== Bos taurus Cilia- and flagella-associated protein 20 (CFAP20) [Q6B857] ==

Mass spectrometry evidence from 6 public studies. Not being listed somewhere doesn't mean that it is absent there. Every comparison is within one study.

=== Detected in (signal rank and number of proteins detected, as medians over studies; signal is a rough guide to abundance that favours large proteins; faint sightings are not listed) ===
  sperm: no. 200 of 1700 (3 studies, 160 to 220)
  myoblasts: no. 1600 of 4800 (1 study)
  kidney: no. 2200 of 5200 (1 study)
  submandibular gland: no. 2100 of 3100 (1 study)

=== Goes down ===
  conventional differentiation medium vs undifferentiated myoblasts in myoblast medium, in primary bovine myoblast lines derived from skeletal muscle and expanded in culture: 1.7x (n=2)